**PA3446 (NADPH-dependent FMN reductase-like domain-containing protein), Pseudomonas aeruginosa**

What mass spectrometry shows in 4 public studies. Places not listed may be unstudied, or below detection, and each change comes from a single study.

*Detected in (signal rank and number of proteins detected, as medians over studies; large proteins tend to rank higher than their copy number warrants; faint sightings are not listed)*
  cultured cells [rank 1600 of 3100 (4 studies, 940 to 2400)]

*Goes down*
  Pseudomonas aeruginosa cultured in LB medium to early stationary phase | oxaborole-resistant mutant 5 vs wild type | 2.8x (n=4)
  Pseudomonas aeruginosa cultured in LB medium to early stationary phase | oxaborole-resistant mutant 7 vs wild type | 2.5x (n=4)
  Pseudomonas aeruginosa cultured in LB medium to early stationary phase | oxaborole-resistant mutant 10 vs wild type | 2.8x (n=4)
  Pseudomonas aeruginosa cultured in LB medium to early stationary phase | oxaborole-resistant mutant 11 vs wild type | 1.7x (n=4)